== Chlamydomonas reinhardtii TRK1 – Transketolase ==

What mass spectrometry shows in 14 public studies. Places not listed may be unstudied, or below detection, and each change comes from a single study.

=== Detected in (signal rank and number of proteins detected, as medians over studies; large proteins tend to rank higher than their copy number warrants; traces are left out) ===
- cultured cells: no. 40 of 1900 (9 studies, middle half 21 to 75)

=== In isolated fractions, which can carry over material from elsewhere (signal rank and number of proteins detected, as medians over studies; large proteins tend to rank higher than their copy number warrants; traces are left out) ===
- cultured cells, culture medium: no. 43 of 690 (1 study)
- chloroplasts, low-density membrane: no. 63 of 210 (1 study)
- cultured cells, extracellular vesicles: no. 280 of 1400 (1 study)
- cultured cells, thylakoid membranes: no. 270 of 1300 (1 study)

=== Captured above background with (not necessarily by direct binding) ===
- anti-HA pull-downs from Chlamydomonas reinhardtii cells | HA-tagged uL5 pull-down (chloramphenicol) vs untagged control pull-down | 6.5× (n=3)

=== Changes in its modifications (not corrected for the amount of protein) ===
- S51 phosphorylation (CHLRE_02g080200v5): Chlamydomonas reinhardtii cells grown photoautotrophically in TP medium (strains CC-124, CC-125 and CC-4375 IFT46::YFP) | high light for 24 h vs normal light | 4.4× higher (n=12)